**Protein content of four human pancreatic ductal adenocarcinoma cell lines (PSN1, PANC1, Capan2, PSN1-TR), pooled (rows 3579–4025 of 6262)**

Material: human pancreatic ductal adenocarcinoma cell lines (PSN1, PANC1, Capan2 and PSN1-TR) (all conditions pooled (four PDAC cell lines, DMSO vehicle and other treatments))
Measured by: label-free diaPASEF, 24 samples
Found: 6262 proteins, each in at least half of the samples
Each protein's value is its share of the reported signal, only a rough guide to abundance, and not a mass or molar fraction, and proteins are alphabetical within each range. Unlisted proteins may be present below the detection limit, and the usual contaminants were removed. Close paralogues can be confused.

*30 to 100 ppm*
AAAS Aladin
ABHD6 Monoacylglycerol lipase ABHD6
ACAA1 3-ketoacyl-CoA thiolase, peroxisomal
ACAD10 Acyl-CoA dehydrogenase family member 10
ACADS Short-chain specific acyl-CoA dehydrogenase, mitochondrial
ACAP1 Arf-GAP with coiled-coil, ANK repeat and PH domain-containing protein 1
ACOT8 Acyl-coenzyme A thioesterase 8
ACSL5 Long-chain-fatty-acid--CoA ligase 5
ADAM17 Disintegrin and metalloproteinase domain-containing protein 17
ADAM9 Disintegrin and metalloproteinase domain-containing protein 9
AGPAT2 1-acyl-sn-glycerol-3-phosphate acyltransferase beta
AGPAT4 1-acyl-sn-glycerol-3-phosphate acyltransferase delta
AIDA Axin interactor, dorsalization-associated protein
AKAP8 A-kinase anchor protein 8
ANAPC2 Anaphase-promoting complex subunit 2
ANAPC5 Anaphase-promoting complex subunit 5
ANKRD52 Serine/threonine-protein phosphatase 6 regulatory ankyrin repeat subunit C
AP2S1 AP-2 complex subunit sigma
APAF1 Apoptotic protease-activating factor 1
APOO MICOS complex subunit MIC26
APPL2 DCC-interacting protein 13-beta
APTX Aprataxin
ARAP1 Arf-GAP with Rho-GAP domain, ANK repeat and PH domain-containing protein 1
ARFIP2 Arfaptin-2
ARHGAP27 Rho GTPase-activating protein 27
ARIH2 E3 ubiquitin-protein ligase ARIH2
ARL2BP ADP-ribosylation factor-like protein 2-binding protein
ARL6 ADP-ribosylation factor-like protein 6
ARL6IP5 PRA1 family protein 3
ARMCX3 Armadillo repeat-containing X-linked protein 3
ASAP1 Arf-GAP with SH3 domain, ANK repeat and PH domain-containing protein 1
ASMTL Probable bifunctional dTTP/UTP pyrophosphatase/methyltransferase protein
ATP5MJ ATP synthase F(0) complex subunit j, mitochondrial
ATPAF1 ATP synthase mitochondrial F1 complex assembly factor 1
ATXN7 Ataxin-7
B3GLCT Beta-1,3-glucosyltransferase
BAG5 BAG family molecular chaperone regulator 5
BAZ1B Tyrosine-protein kinase BAZ1B
BCL10 B-cell lymphoma/leukemia 10
BCL9L B-cell CLL/lymphoma 9-like protein
BICD2 Protein bicaudal D homolog 2
BIN3 Bridging integrator 3
BLOC1S3 Biogenesis of lysosome-related organelles complex 1 subunit 3
BMI1 Polycomb complex protein BMI-1
BOD1L1 Biorientation of chromosomes in cell division protein 1-like 1
BPTF Nucleosome-remodeling factor subunit BPTF
BUB1 Mitotic checkpoint serine/threonine-protein kinase BUB1
C11orf54 Ester hydrolase C11orf54
C17orf75 Protein Njmu-R1
C2orf69 Mitochondrial protein C2orf69
CALCOCO2 Calcium-binding and coiled-coil domain-containing protein 2
CANT1 Soluble calcium-activated nucleotidase 1
CAPN7 Calpain-7
CASP4 Caspase-4
CBS Cystathionine beta-synthase
CC2D1A Coiled-coil and C2 domain-containing protein 1A
CCDC134 Coiled-coil domain-containing protein 134
CCDC191 Coiled-coil domain-containing protein 191
CCDC51 Mitochondrial potassium channel
CCDC9 Coiled-coil domain-containing protein 9
CCDC97 Coiled-coil domain-containing protein 97
CDC123 Translation initiation factor eIF2 assembly protein
CDC20 Cell division cycle protein 20 homolog
CDC42EP4 Cdc42 effector protein 4
CDK2AP1 Cyclin-dependent kinase 2-associated protein 1
CDK4 Cyclin-dependent kinase 4
CENPB Major centromere autoantigen B
CENPV Centromere protein V
CEP55 Centrosomal protein of 55 kDa
CERS6 Ceramide synthase 6
CGAS Cyclic GMP-AMP synthase
CHCHD4 Mitochondrial intermembrane space import and assembly protein 40
CHD3 Chromodomain-helicase-DNA-binding protein 3
CHDH Choline dehydrogenase, mitochondrial
CHMP3 Charged multivesicular body protein 3
CIT Citron Rho-interacting kinase
CKB Creatine kinase B-type
CLCN3 H(+)/Cl(-) exchange transporter 3
CLIP2 CAP-Gly domain-containing linker protein 2
CLMN Calmin
CNOT9 CCR4-NOT transcription complex subunit 9
COA7 Cytochrome c oxidase assembly factor 7
COBLL1 Cordon-bleu protein-like 1
COMMD3 COMM domain-containing protein 3
COMMD8 COMM domain-containing protein 8
COPS8 COP9 signalosome complex subunit 8
COQ5 2-methoxy-6-polyprenyl-1,4-benzoquinol methylase, mitochondrial
COX11 Cytochrome c oxidase assembly protein COX11, mitochondrial
COX7B Cytochrome c oxidase subunit 7B, mitochondrial
CPSF4 Cleavage and polyadenylation specificity factor subunit 4
CRELD2 Protein disulfide isomerase CRELD2
CRTC1 CREB-regulated transcription coactivator 1
CTTNBP2NL CTTNBP2 N-terminal-like protein
CYB5R1 NADH-cytochrome b5 reductase 1
DCAF11 DDB1- and CUL4-associated factor 11
DCAF8 DDB1- and CUL4-associated factor 8
DENND4A C-myc promoter-binding protein
DHODH Dihydroorotate dehydrogenase (quinone), mitochondrial
DHX35 Probable ATP-dependent RNA helicase DHX35
DHX8 ATP-dependent RNA helicase DHX8
DIAPH3 Protein diaphanous homolog 3
DIMT1 Dimethyladenosine transferase
DNAJA4 DnaJ homolog subfamily A member 4
DOCK2 Dedicator of cytokinesis protein 2
DYRK1B Dual specificity tyrosine-phosphorylation-regulated kinase 1B
EDEM3 ER degradation-enhancing alpha-mannosidase-like protein 3
EEF2K Eukaryotic elongation factor 2 kinase
EHMT2 Histone-lysine N-methyltransferase EHMT2
EMC4 ER membrane protein complex subunit 4
EPB41L5 Band 4.1-like protein 5
EPN2 Epsin-2
ETV3 ETS translocation variant 3
EXD2 Exonuclease 3'-5' domain-containing protein 2
EXOSC8 Exosome complex component RRP43
EYA3 Protein phosphatase EYA3
F8A1 40-kDa huntingtin-associated protein
FAM118B Protein FAM118B
FAM25A/FAM25C/FAM25G Protein FAM25A
FAM83H Protein FAM83H
FAM98C Protein FAM98C
FAT1 Protocadherin Fat 1
FGFR3 Fibroblast growth factor receptor 3
FMNL2 Formin-like protein 2
FOXK2 Forkhead box protein K2
FOXP1 Forkhead box protein P1
FRG1 Protein FRG1
GABARAPL2 Gamma-aminobutyric acid receptor-associated protein-like 2
GAREM1 GRB2-associated and regulator of MAPK protein 1
GCLC Glutamate--cysteine ligase catalytic subunit
GDE1 Glycerophosphodiester phosphodiesterase 1
GGNBP2 Gametogenetin-binding protein 2
GMEB1 Glucocorticoid modulatory element-binding protein 1
GNA11 Guanine nucleotide-binding protein subunit alpha-11
GNAI3 Guanine nucleotide-binding protein G(i) subunit alpha-3
GNPDA2 Glucosamine-6-phosphate deaminase 2
GOLGA5 Golgin subfamily A member 5
GOLIM4 Golgi integral membrane protein 4
GOLPH3 Golgi phosphoprotein 3
GON7 EKC/KEOPS complex subunit GON7
GPN1 GPN-loop GTPase 1
GPR89A/GPR89B Golgi pH regulator A
GPRC5A Retinoic acid-induced protein 3
GSE1 Genetic suppressor element 1
GSS Glutathione synthetase
GSTM1 Glutathione S-transferase Mu 1
GSTT1 Glutathione S-transferase theta-1
GSTZ1 Maleylacetoacetate isomerase
GTF2E1 General transcription factor IIE subunit 1
HEATR5A HEAT repeat-containing protein 5A
HEATR6 HEAT repeat-containing protein 6
HERC1 Probable E3 ubiquitin-protein ligase HERC1
HIGD2A HIG1 domain family member 2A, mitochondrial
HINT2 Adenosine 5'-monophosphoramidase HINT2
HLA-H Putative HLA class I histocompatibility antigen, alpha chain H
HMCES Abasic site processing protein HMCES
HMGXB4 HMG domain-containing protein 4
HMMR Hyaluronan mediated motility receptor
HPDL 4-hydroxyphenylpyruvate dioxygenase-like protein
HSPA14 Heat shock 70 kDa protein 14
IBA57 Iron-sulfur cluster assembly factor IBA57, mitochondrial
ICMT Protein-S-isoprenylcysteine O-methyltransferase
IFT74 Intraflagellar transport protein 74 homolog
IL31RA Interleukin-31 receptor subunit alpha
ING4 Inhibitor of growth protein 4
INPP5A Inositol polyphosphate-5-phosphatase A
INPPL1 Phosphatidylinositol 3,4,5-trisphosphate 5-phosphatase 2
INSR Insulin receptor
INTS13 Integrator complex subunit 13
INTS14 Integrator complex subunit 14
INTS2 Integrator complex subunit 2
INTS7 Integrator complex subunit 7
IQGAP3 Ras GTPase-activating-like protein IQGAP3
IRF2BPL Probable E3 ubiquitin-protein ligase IRF2BPL
IRS2 Insulin receptor substrate 2
ISOC2 Isochorismatase domain-containing protein 2
ITPR2 Inositol 1,4,5-trisphosphate-gated calcium channel ITPR2
KDM2A Lysine-specific demethylase 2A
KHDRBS3 KH domain-containing, RNA-binding, signal transduction-associated protein 3
KIF21A Kinesin-like protein KIF21A
KIFC1 Kinesin-like protein KIFC1
KLC4 Kinesin light chain 4
L2HGDH L-2-hydroxyglutarate dehydrogenase, mitochondrial
LAMC2 Laminin subunit gamma-2
LAS1L Ribosomal biogenesis protein LAS1L
LEMD3 Inner nuclear membrane protein Man1
LIG3 DNA ligase 3
LIPA Lysosomal acid lipase/cholesteryl ester hydrolase
LLGL1 Lethal(2) giant larvae protein homolog 1
LRP1 Prolow-density lipoprotein receptor-related protein 1
LRRC57 Leucine-rich repeat-containing protein 57
LRRFIP2 Leucine-rich repeat flightless-interacting protein 2
M6PR Cation-dependent mannose-6-phosphate receptor
MACO1 Macoilin
MAIP1 m-AAA protease-interacting protein 1, mitochondrial
MAN1A2 Mannosyl-oligosaccharide 1,2-alpha-mannosidase IB
MAP2K7 Dual specificity mitogen-activated protein kinase kinase 7
MAP3K7 Mitogen-activated protein kinase kinase kinase 7
MAP4K5 Mitogen-activated protein kinase kinase kinase kinase 5
MAPK3 Mitogen-activated protein kinase 3
MAPRE3 Microtubule-associated protein RP/EB family member 3
MBP Myelin basic protein
MCCC1 Methylcrotonoyl-CoA carboxylase subunit alpha, mitochondrial
MECP2 Methyl-CpG-binding protein 2
MED15 Mediator of RNA polymerase II transcription subunit 15
MED25 Mediator of RNA polymerase II transcription subunit 25
MED4 Mediator of RNA polymerase II transcription subunit 4
MET Hepatocyte growth factor receptor
METTL14 N(6)-adenosine-methyltransferase non-catalytic subunit METTL14
METTL3 N(6)-adenosine-methyltransferase catalytic subunit METTL3
MIA2 Melanoma inhibitory activity protein 2
MIB1 E3 ubiquitin-protein ligase MIB1
MICU2 Calcium uptake protein 2, mitochondrial
MIEN1 Migration and invasion enhancer 1
MIF4GD MIF4G domain-containing protein
MIOS GATOR2 complex protein MIOS
MISP Mitotic interactor and substrate of PLK1
MLH1 DNA mismatch repair protein Mlh1
MPHOSPH8 M-phase phosphoprotein 8
MPP1 55 kDa erythrocyte membrane protein
MRPL13 Large ribosomal subunit protein uL13m
MRPL18 Large ribosomal subunit protein uL18m
MRPL41 Large ribosomal subunit protein mL41
MRPL42 Large ribosomal subunit protein mL42
MRPS16 Small ribosomal subunit protein bS16m
MRPS18B Small ribosomal subunit protein mS40
MRPS6 Small ribosomal subunit protein bS6m
MT-ND4 NADH-ubiquinone oxidoreductase chain 4
MTG1 Mitochondrial ribosome-associated GTPase 1
MTMR2 Phosphatidylinositol-3,5-bisphosphate 3-phosphatase MTMR2
MTPAP Poly(A) RNA polymerase, mitochondrial
MVK Mevalonate kinase
MYD88 Myeloid differentiation primary response protein MyD88
NAA35 N-alpha-acetyltransferase 35, NatC auxiliary subunit
NARS2 Asparaginyl-tRNA synthetase
NCAPD3 Condensin-2 complex subunit D3
NCAPG2 Condensin-2 complex subunit G2
NCOA7 Nuclear receptor coactivator 7
NDC80 Kinetochore protein NDC80 homolog
NDE1 Nuclear distribution protein nudE homolog 1
NDUFAF4 NADH dehydrogenase [ubiquinone] 1 alpha subcomplex assembly factor 4
NDUFAF5 Arginine-hydroxylase NDUFAF5, mitochondrial
NDUFB8 NADH dehydrogenase [ubiquinone] 1 beta subcomplex subunit 8, mitochondrial
NEK9 Serine/threonine-protein kinase Nek9
NFIB Nuclear factor 1 B-type
NGLY1 Peptide-N(4)-(N-acetyl-beta-glucosaminyl)asparagine amidase
NHSL3 NHS-like protein 3
NMT2 Glycylpeptide N-tetradecanoyltransferase 2
NOL8 Nucleolar protein 8
NOL9 Polynucleotide 5'-hydroxyl-kinase NOL9
NOP53 Ribosome biogenesis protein NOP53
NOPCHAP1 NOP protein chaperone 1
NPTXR Neuronal pentraxin receptor
NR2C2AP Nuclear receptor 2C2-associated protein
NR2F6 Nuclear receptor subfamily 2 group F member 6
NSD2 Histone-lysine N-methyltransferase NSD2
NUBP1 Cytosolic Fe-S cluster assembly factor NUBP1
NUDT19 Acyl-coenzyme A diphosphatase NUDT19
NUP85 Nuclear pore complex protein Nup85
OPLAH 5-oxoprolinase
OPTN Optineurin
ORC2 Origin recognition complex subunit 2
OTUD4 OTU domain-containing protein 4
OVCA2 Esterase OVCA2
OXNAD1 Oxidoreductase NAD-binding domain-containing protein 1
PABPC3 Polyadenylate-binding protein 3
PACS1 Phosphofurin acidic cluster sorting protein 1
PACSIN3 Protein kinase C and casein kinase substrate in neurons protein 3
PAPSS2 Bifunctional 3'-phosphoadenosine 5'-phosphosulfate synthase 2
PARG Poly(ADP-ribose) glycohydrolase
PATJ InaD-like protein
PCCA Propionyl-CoA carboxylase alpha chain, mitochondrial
PCCB Propionyl-CoA carboxylase beta chain, mitochondrial
PCF11 Pre-mRNA cleavage complex 2 protein Pcf11
PCNT Pericentrin
PDK2 [Pyruvate dehydrogenase (acetyl-transferring)] kinase isozyme 2, mitochondrial
PDRG1 p53 and DNA damage-regulated protein 1
PDXP Chronophin
PDZD11 PDZ domain-containing protein 11
PHAF1 Phagosome assembly factor 1
PHKB Phosphorylase b kinase regulatory subunit beta
PHLDA1 Pleckstrin homology-like domain family A member 1
PIBF1 Progesterone-induced-blocking factor 1
PIGK GPI-anchor transamidase
PIGU GPI-anchor transamidase component PIGU
PIKFYVE 1-phosphatidylinositol 3-phosphate 5-kinase
PKN1 Serine/threonine-protein kinase N1
PLBD2 Putative phospholipase B-like 2
PLCL2 Inactive phospholipase C-like protein 2
PLEKHA1 Pleckstrin homology domain-containing family A member 1
PLIN4 Perilipin-4
POGLUT2 Protein O-glucosyltransferase 2
POLE DNA polymerase epsilon catalytic subunit A
POLR1E DNA-directed RNA polymerase I subunit RPA49
POLR1G DNA-directed RNA polymerase I subunit RPA34
POLR3C DNA-directed RNA polymerase III subunit RPC3
PPOX Protoporphyrinogen oxidase
PPP1R11 E3 ubiquitin-protein ligase PPP1R11
PPP1R13B Apoptosis-stimulating of p53 protein 1
PPP1R13L RelA-associated inhibitor
PPP1R14B Protein phosphatase 1 regulatory subunit 14B
PPP1R2 Protein phosphatase inhibitor 2
PPP2R5E Serine/threonine-protein phosphatase 2A 56 kDa regulatory subunit epsilon isoform
PPP6R1 Serine/threonine-protein phosphatase 6 regulatory subunit 1
PREB Guanine nucleotide-exchange factor SEC12
PRIM1 DNA primase small subunit
PRKAB1 5'-AMP-activated protein kinase subunit beta-1
PRPF39 Pre-mRNA-processing factor 39
PRR12 Proline-rich protein 12
PTK7 Inactive tyrosine-protein kinase 7
PTPN2 Tyrosine-protein phosphatase non-receptor type 2
PYGO2 Pygopus homolog 2
RAB11FIP1 Rab11 family-interacting protein 1
RAB4A Ras-related protein Rab-4A
RABGAP1L Rab GTPase-activating protein 1-like
RABL6 Rab-like protein 6
RANBP9 Ran-binding protein 9
RB1 Retinoblastoma-associated protein
RBFA Putative ribosome-binding factor A, mitochondrial
RBM26 RNA-binding protein 26
RCN3 Reticulocalbin-3
REXO2 Oligoribonuclease, mitochondrial
RFK Riboflavin kinase
RIOX1 Ribosomal oxygenase 1
RNF214 RING finger protein 214
RNF25 E3 ubiquitin-protein ligase RNF25
RNPC3 RNA-binding region-containing protein 3
RPAP2 Putative RNA polymerase II subunit B1 CTD phosphatase RPAP2
RPL26L1 Ribosomal protein uL24-like
RPUSD4 Pseudouridylate synthase RPUSD4, mitochondrial
RRAGA Ras-related GTP-binding protein A
RTKN Rhotekin
SBNO1 Protein strawberry notch homolog 1
SCAF1 Splicing factor, arginine/serine-rich 19
SCMH1 Polycomb protein SCMH1
SEPHS2 Selenide, water dikinase 2
SFSWAP Splicing factor, suppressor of white-apricot homolog
SGF29 SAGA-associated factor 29
SH2D3A SH2 domain-containing protein 3A
SH2D4A SH2 domain-containing protein 4A
SH3BP5L SH3 domain-binding protein 5-like
SHARPIN Sharpin
SIPA1L1 Signal-induced proliferation-associated 1-like protein 1
SLC20A1 Sodium-dependent phosphate transporter 1
SLC39A7 Zinc transporter SLC39A7
SLC44A1 Choline transporter-like protein 1
SLC7A1 High affinity cationic amino acid transporter 1
SLX9 Ribosome biogenesis protein SLX9 homolog
SMAD5 Mothers against decapentaplegic homolog 5
SMAP2 Stromal membrane-associated protein 2
SMARCA1 SWI/SNF-related matrix-associated actin-dependent regulator of chromatin subfamily A member 1
SMG9 Nonsense-mediated mRNA decay factor SMG9
SNF8 Vacuolar-sorting protein SNF8
SNRPB2 U2 small nuclear ribonucleoprotein B''
SOWAHC Ankyrin repeat domain-containing protein SOWAHC
SPATA20 Spermatogenesis-associated protein 20
SPATA31J1 Putative protein SPATA31J1
SPC24 Kinetochore protein Spc24
SPCS2 Signal peptidase complex subunit 2
SPG7 Mitochondrial inner membrane m-AAA protease component paraplegin
SPOUT1 28S rRNA (uridine-N(3))-methyltransferase
SRPK2 SRSF protein kinase 2
SSU72 RNA polymerase II subunit A C-terminal domain phosphatase SSU72
STAT6 Signal transducer and activator of transcription 6
STRBP Spermatid perinuclear RNA-binding protein
SUN2 SUN domain-containing protein 2
SURF2 Surfeit locus protein 2
SYNM Synemin
SYNRG Synergin gamma
SYVN1 E3 ubiquitin-protein ligase synoviolin
SZRD1 SUZ RNA-binding domain-containing
TAB1 TGF-beta-activated kinase 1 and MAP3K7-binding protein 1
TADA2B Transcriptional adapter 2-beta
TARBP2 RISC-loading complex subunit TARBP2
TATDN3 Deoxyribonuclease TATDN3
TBC1D25 TBC1 domain family member 25
TBC1D4 TBC1 domain family member 4
TBC1D8 TBC1 domain family member 8
TBC1D9B TBC1 domain family member 9B
TBK1 Serine/threonine-protein kinase TBK1
TELO2 Telomere length regulation protein TEL2 homolog
TENT4B Terminal nucleotidyltransferase 4B
TFCP2 Alpha-globin transcription factor CP2
TGFB1I1 Transforming growth factor beta-1-induced transcript 1 protein
TGFBI Transforming growth factor-beta-induced protein ig-h3
TGFBRAP1 Transforming growth factor-beta receptor-associated protein 1
THAP12 52 kDa repressor of the inhibitor of the protein kinase
TIMM10 Mitochondrial import inner membrane translocase subunit Tim10
TIMM23 Mitochondrial import inner membrane translocase subunit Tim23
TIMM29 Mitochondrial import inner membrane translocase subunit Tim29
TIMM8A Mitochondrial import inner membrane translocase subunit Tim8 A
TK1 Thymidine kinase, cytosolic
TM9SF4 Transmembrane 9 superfamily member 4
TMCC2 Transmembrane and coiled-coil domains protein 2
TMEM38B Trimeric intracellular cation channel type B
TNFRSF10A Tumor necrosis factor receptor superfamily member 10A
TNIP1 TNFAIP3-interacting protein 1
TOM1L2 TOM1-like protein 2
TOMM40 Mitochondrial import receptor subunit TOM40 homolog
TOMM5 Mitochondrial import receptor subunit TOM5 homolog
TP53 Cellular tumor antigen p53
TPMT Thiopurine S-methyltransferase
TRADD Tumor necrosis factor receptor type 1-associated DEATH domain protein
TRAF2 TNF receptor-associated factor 2
TRAPPC4 Trafficking protein particle complex subunit 4
TRIM16 Tripartite motif-containing protein 16
TRIP6 Thyroid receptor-interacting protein 6
TST Thiosulfate sulfurtransferase
TTPAL Alpha-tocopherol transfer protein-like
TTYH3 Protein tweety homolog 3
TUBGCP4 Gamma-tubulin complex component 4
TXN2 Thioredoxin, mitochondrial
TXNIP Thioredoxin-interacting protein
TXNL4A Thioredoxin-like protein 4A
TYMS Thymidylate synthase
TYW3 tRNA wybutosine-synthesizing protein 3 homolog
UBAP1 Ubiquitin-associated protein 1
UPF2 Regulator of nonsense transcripts 2
UPP1 Uridine phosphorylase 1
URB1 Nucleolar pre-ribosomal-associated protein 1
USP25 Ubiquitin carboxyl-terminal hydrolase 25
UTP23 rRNA-processing protein UTP23 homolog
VAMP3 Vesicle-associated membrane protein 3
VARS2 Valine--tRNA ligase, mitochondrial
VAV2 Guanine nucleotide exchange factor VAV2
VCPIP1 Deubiquitinating protein VCPIP1
VPS26C Vacuolar protein sorting-associated protein 26C
VPS33A Vacuolar protein sorting-associated protein 33A
VPS50 Syndetin
VPS53 Vacuolar protein sorting-associated protein 53 homolog
VPS8 Vacuolar protein sorting-associated protein 8 homolog
WAPL Wings apart-like protein homolog
WDR13 WD repeat-containing protein 13
WIZ Protein Wiz
WLS Protein wntless homolog
WNK1 Serine/threonine-protein kinase WNK1
WRNIP1 ATPase WRNIP1
WTAP Pre-mRNA-splicing regulator WTAP
XPO4 Exportin-4
ZC3H13 Zinc finger CCCH domain-containing protein 13
ZC3H18 Zinc finger CCCH domain-containing protein 18
ZC3HC1 Zinc finger C3HC-type protein 1
ZCCHC8 Zinc finger CCHC domain-containing protein 8
ZFYVE16 Zinc finger FYVE domain-containing protein 16
ZNF217 Zinc finger protein 217
ZNFX1 NFX1-type zinc finger-containing protein 1
ZNHIT6 Box C/D snoRNA protein 1
ZYG11B Protein zyg-11 homolog B